**TBCK, TBC domain-containing protein kinase-like protein in Gallus gallus**

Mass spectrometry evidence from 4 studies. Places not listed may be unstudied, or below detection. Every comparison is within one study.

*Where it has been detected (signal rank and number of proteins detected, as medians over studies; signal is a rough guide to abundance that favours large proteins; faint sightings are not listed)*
brain: no. 2500 of 6300 (1 study)
bursa of Fabricius (Gallus gallus with Reticuloendotheliosis virus): no. 3200 of 5600 (1 study)
DT40 cells: no. 3300 of 5100 (2 studies, 2500 to 4100)